Homo sapiens CAMLG (Guided entry of tail-anchored proteins factor CAMLG) (entries 1 to 153 of 307)

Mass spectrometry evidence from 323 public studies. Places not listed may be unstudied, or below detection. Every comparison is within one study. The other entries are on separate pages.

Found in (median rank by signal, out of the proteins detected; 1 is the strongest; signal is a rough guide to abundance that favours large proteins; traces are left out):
* T-ALL cells | rank 870 of 7500 (1 study)
* patient-derived tumoroids | rank 980 of 6600 (1 study)
* jejunal enterocytes | rank 1000 of 6200 (1 study)
* enteroids | rank 1200 of 6300 (1 study)
* LGG275 astrocytoma cells | rank 1300 of 5300 (1 study)
* T-REx-293 cells | rank 1700 of 8900 (1 study)
* jejunal mucosa | rank 1700 of 6400 (1 study)
* dentate gyrus | rank 1500 of 4900 (1 study)
* colorectal cancer organoids | rank 1800 of 6400 (1 study)
* RCC4 cells | rank 1800 of 6300 (1 study)
* neurons | rank 1700 of 5800 (1 study)
* OV231 cells | rank 1900 of 7200 (1 study)
* HEK293 Flp-In cells | rank 2100 of 8400 (1 study)
* hippocampal graft (Homo sapiens with Mus musculus) | rank 2000 of 7600 (1 study)
* pancreatic cancer cells | rank 1800 of 5900 (2 studies, 790 to 2900)
* double-positive cells | rank 1900 of 5800 (1 study)
* cultured adipocytes | rank 2000 of 6000 (1 study)
* brain | rank 1800 of 5100 (3 studies, 1500 to 3100)
* anterior lens capsule | rank 2000 of 5500 (1 study)
* proximal tubular epithelial cells | rank 2200 of 6400 (1 study)
* 2-cell embryo | rank 2100 of 6100 (1 study)
* iPSC-derived neural cells | rank 2500 of 8300 (1 study)
* GSC456 glioblastoma stem cells | rank 2500 of 7000 (1 study)
* D283 Med cells | rank 3000 of 9600 (1 study)
* HMy2.C1R cells | rank 2700 of 7700 (1 study)
* germinal vesicle oocytes | rank 2400 of 6000 (1 study)
* skin fibroblasts | rank 2300 of 5700 (3 studies, 1600 to 3200)
* induced hepatocytes | rank 2400 of 5900 (1 study)
* retinal pigment epithelium | rank 2600 of 7100 (1 study)
* CA1 region of hippocampus | rank 2300 of 5300 (1 study)
* entorhinal cortex | rank 2200 of 4800 (1 study)
* perirhinal cortex | rank 2300 of 4900 (1 study)
* K029A cells | rank 2800 of 6600 (1 study)
* differentiated neural progenitor cells | rank 2600 of 5900 (1 study)
* neural progenitor cells | rank 2800 of 6700 (2 studies, 2400 to 3200)
* iPSC-derived dopaminergic neurons | rank 3200 of 8800 (1 study)
* SK-MEL-28 cells | rank 3600 of 11000 (1 study)
* medulloblastoma tumor | rank 3200 of 8300 (1 study)
* iPSC-derived midbrain dopaminergic neurons | rank 2900 of 6800 (2 studies, 2800 to 3100)
* cortical organoids | rank 2500 of 4900 (3 studies, 2000 to 3200)
* iPSC-derived neuronal cells | rank 3200 of 7600 (1 study)
* hippocampus | rank 2500 of 4700 (2 studies, 2400 to 2700)
* sperm | rank 3000 of 6800 (2 studies, 2900 to 3200)
* cerebral organoids | rank 3200 of 7500 (3 studies, 2700 to 3500)
* BE(2)-C cells | rank 3200 of 7400 (1 study)
* neural stem cells | rank 3400 of 8400 (2 studies, 3400 to 3500)
* induced neurons | rank 3300 of 7600 (3 studies, 3100 to 4000)
* Panc 10.05 cells | rank 2800 of 5500 (1 study)
* iPSC-derived neurons | rank 3100 of 6900 (3 studies, 2300 to 4400)
* OV81.2 cells | rank 3200 of 7200 (1 study)
* CD4+ T cells | rank 3400 of 7700 (1 study)
* MRC-5 cells | rank 3000 of 5900 (1 study)
* Merkel cell carcinoma xenograft tumor (Homo sapiens with Mus musculus) | rank 4000 of 11000 (1 study)
* premotor cortex | rank 2300 of 3700 (1 study)
* cerebral cortex | rank 3000 of 6200 (2 studies, 2700 to 3400)
* frontal cortex | rank 2800 of 5300 (2 studies, 1800 to 3900)
* jejunal enteroids | rank 3200 of 6700 (1 study)
* MRC-5 cells (Homo sapiens with Simian adenovirus Y25 with Severe acute respiratory syndrome coronavirus 2) | rank 3000 of 5900 (1 study)
* Ramos cells | rank 3300 of 6800 (1 study)
* iPSC-derived endothelial cells | rank 3300 of 6700 (1 study)
* brain organoids (Homo sapiens with Oropouche virus) | rank 2900 of 5200 (1 study)
* SK-N-BE(2) cells | rank 3300 of 6600 (2 studies, 3100 to 3500)
* temporal cortex | rank 2800 of 4800 (2 studies, 2800 to 2900)
* hepatic stellate cells | rank 3300 of 6400 (1 study)
* prefrontal cortex | rank 3800 of 8500 (1 study)
* NBL-S cells | rank 2600 of 3900 (1 study)
* A549 cells (Homo sapiens with Simian adenovirus Y25 with Severe acute respiratory syndrome coronavirus 2) | rank 3300 of 6400 (1 study)
* LS180 cells | rank 4300 of 11000 (1 study)
* hESC-derived organoids | rank 3600 of 7200 (1 study)
* HEK293 cells | rank 3600 of 7100 (24 studies, middle half 2900 to 4000)
* A673 cells | rank 3400 of 6300 (1 study)
* BT-20 cells | rank 3800 of 8100 (1 study)
* ARPE-19 cells | rank 3900 of 8300 (1 study)
* blood outgrowth endothelial cells | rank 3900 of 8300 (1 study)
* pluripotent stem cell-derived neurons | rank 2700 of 4100 (1 study)
* MCF-7 cells | rank 3800 of 7600 (10 studies, middle half 3300 to 4100)
* A549 cells (Homo sapiens with Influenza A virus) | rank 4000 of 8600 (3 studies, 3800 to 4200)
* MM.1S cells | rank 3200 of 5400 (1 study)
* iPSC-derived cortical neurons | rank 3200 of 5500 (2 studies, 2500 to 4000)
* BT40 cells | rank 3000 of 4600 (1 study)
* mammary xenograft tumor (Homo sapiens with Mus musculus) | rank 4000 of 8100 (1 study)
* valve interstitial cells | rank 3800 of 7600 (1 study)
* glioma stem cells | rank 4100 of 8500 (2 studies, 3400 to 4800)
* HEK293T cells | rank 3600 of 6400 (16 studies, middle half 3200 to 4500)
* synovial membrane | rank 3700 of 7000 (1 study)
* osteoblasts | rank 3800 of 7100 (1 study)
* HEK293T cells (Homo sapiens with Severe acute respiratory syndrome coronavirus 2) | rank 3300 of 5200 (1 study)
* pericytes | rank 3600 of 6500 (1 study)
* 22Rv1 cells | rank 3300 of 5400 (2 studies, 2500 to 4100)
* embryoid bodies | rank 4400 of 9500 (1 study)
* U937 cells | rank 3900 of 7300 (1 study)
* pancreatic neuroendocrine neoplasm | rank 3800 of 7000 (1 study)
* pericytes (Homo sapiens with Human immunodeficiency virus 1 with Severe acute respiratory syndrome coronavirus 2) | rank 3700 of 6500 (1 study)
* medulloblastoma | rank 4000 of 7700 (2 studies, 3200 to 4800)
* bile duct | rank 3100 of 4600 (1 study)
* HAP1 cells | rank 3900 of 7200 (5 studies, 2700 to 5500)
* SK-N-BE(2) cells (Homo sapiens with Human alphaherpesvirus 3) | rank 3400 of 5600 (1 study)
* pericytes (Homo sapiens with Severe acute respiratory syndrome coronavirus 2) | rank 3700 of 6500 (1 study)
* SH-SY5Y cells | rank 4000 of 7500 (9 studies, middle half 3800 to 4600)
* OVCAR-3 cells | rank 4300 of 8700 (2 studies, 1900 to 6600)
* HT-29 cells | rank 3800 of 6700 (2 studies, 2100 to 5400)
* Jurkat cells | rank 4000 of 7500 (8 studies, middle half 3500 to 5000)
* MIA PaCa-2 cells | rank 3800 of 6800 (3 studies, 3400 to 5400)
* iPSC-derived astrocytes | rank 3800 of 6800 (3 studies, 2800 to 3900)
* DAOY cells | rank 3900 of 7000 (1 study)
* kidney endothelial cells | rank 4300 of 8500 (1 study)
* lung microvascular endothelial cells | rank 3200 of 4600 (1 study)
* HUVEC | rank 3800 of 6500 (5 studies, 960 to 5100)
* telencephalic organoids | rank 3600 of 5900 (1 study)
* cardiac endothelial cells | rank 4400 of 8400 (1 study)
* Hs 578T cells | rank 3600 of 5800 (1 study)
* TT cells | rank 4300 of 8100 (1 study)
* mesenchymal stem cells | rank 4100 of 7200 (2 studies, 3800 to 4300)
* T47D cells | rank 4000 of 6900 (1 study)
* NCI-H929 cells | rank 4400 of 8500 (1 study)
* A549 cells | rank 4200 of 7700 (10 studies, middle half 3700 to 4600)
* CD4+ CAR-T cells | rank 3500 of 5100 (1 study)
* kidney tubular epithelial cells | rank 4700 of 9200 (1 study)
* AML cells | rank 3900 of 6300 (2 studies, 3300 to 4400)
* induced pluripotent stem cells | rank 4300 of 7700 (10 studies, middle half 3900 to 5000)
* NALM-6 cells | rank 4400 of 8100 (1 study)
* lung endothelial cells | rank 4500 of 8500 (1 study)
* liver endothelial cells | rank 4500 of 8400 (1 study)
* RKO cells | rank 4200 of 7300 (3 studies, 3900 to 4400)
* fibroblasts | rank 3800 of 6200 (2 studies, 2700 to 5000)
* COR-L24 cells | rank 4500 of 8500 (1 study)
* aortic endothelial cells | rank 4600 of 8600 (1 study)
* brain endothelial cells | rank 4600 of 8500 (1 study)
* U-87 MG cells | rank 4400 of 7900 (2 studies, 4200 to 4600)
* DLD-1 cells | rank 4700 of 8900 (3 studies, 3300 to 6300)
* granulosa cells | rank 3800 of 5700 (1 study)
* HCT116 cells | rank 4400 of 7800 (5 studies, 4100 to 6300)
* HMC3 cells | rank 4500 of 8100 (2 studies, 3900 to 5100)
* HFF-1 cells | rank 4300 of 7200 (2 studies, 3200 to 5300)
* articular chondrocytes | rank 4300 of 7200 (1 study)
* prostate cancer cells | rank 5000 of 9600 (1 study)
* dermal microvascular endothelial cells | rank 4100 of 6700 (2 studies, 4000 to 4300)
* liver | rank 4000 of 6300 (2 studies, 3100 to 5000)
* HFFF-TERT fibroblasts (Homo sapiens with Human betaherpesvirus 5) | rank 4300 of 7000 (2 studies, 3700 to 4900)
* colon organoids | rank 4400 of 7500 (1 study)
* astrocytes (Homo sapiens with Severe acute respiratory syndrome coronavirus 2) | rank 3800 of 5600 (1 study)
* K562 cells | rank 4500 of 7700 (7 studies, 3400 to 5600)
* endothelial colony forming cells | rank 4700 of 8300 (1 study)
* adrenal gland | rank 4300 of 6900 (2 studies, 3600 to 4900)
* BT-549 cells | rank 4400 of 7200 (2 studies, 4100 to 4600)
* SW480 cells | rank 4600 of 7900 (3 studies, 4000 to 5000)
* lentoid bodies | rank 4800 of 8700 (1 study)
* NCI-H2030 cells | rank 4100 of 6200 (1 study)
* pluripotent stem cells | rank 3900 of 5600 (1 study)
* astrocytes | rank 3900 of 5600 (1 study)
* MCF7 and T47D cells | rank 4500 of 7400 (1 study)
* MEL202 R625G-DEG cells | rank 4600 of 7900 (1 study)
* astrocytes (Homo sapiens with Human immunodeficiency virus 1 with Severe acute respiratory syndrome coronavirus 2) | rank 3900 of 5600 (1 study)